**Saccharomyces cerevisiae LTP1 (Low molecular weight phosphotyrosine protein phosphatase)**

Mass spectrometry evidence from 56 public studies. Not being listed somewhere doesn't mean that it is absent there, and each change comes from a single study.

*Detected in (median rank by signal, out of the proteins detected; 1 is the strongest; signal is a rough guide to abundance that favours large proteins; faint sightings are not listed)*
  cultured cells [rank 1400 of 3500 (53 studies, middle half 940 to 1700)]

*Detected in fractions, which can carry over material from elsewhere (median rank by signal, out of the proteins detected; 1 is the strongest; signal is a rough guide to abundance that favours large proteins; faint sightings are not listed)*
  cultured cells, cytosol [rank 650 of 2600 (1 study)]

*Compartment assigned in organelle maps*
  cytosol [yeast cells]

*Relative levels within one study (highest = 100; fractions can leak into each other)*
  fractions of cultured cells: 30 kDa filter retentate 100, 100 kDa filter retentate 26, 50 kDa filter retentate 12
  fractions of cultured cells: cytosol 100, 12,000 g pellet 30, 3,000 g pellet 29, 24,000 g pellet 28, down to 1,000 g pellet 25

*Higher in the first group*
  Zeocin vs untreated, in wild-type cells, in chromatin fraction of alpha-factor G1-arrested Saccharomyces cerevisiae cells: 1.5x (n=3)
  PMR1 deletion vs wild type, in Saccharomyces cerevisiae cells grown on synthetic minimal glucose medium for 24 h: 1.5x (n=3)
  desiccated and rehydrated soluble fraction vs total lysate, in clarified lysate of Saccharomyces cerevisiae BY4742 cells from log-phase culture: 1.8x (n=3)
  37 °C vs 23 °C in wild type, in mitochondria isolated from Saccharomyces cerevisiae YPH499 cells: 1.6x (n=4)

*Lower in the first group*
  5 h vs 0 h in sporulation medium, in diploid SK1 budding yeast cells: 2.1x (n=3)
  10 h vs 0 h in sporulation medium, in diploid SK1 budding yeast cells: 2.3x (n=3)
  ethanol vs glucose as carbon source, wild type, in Saccharomyces cerevisiae cells: 4.5x (n=4)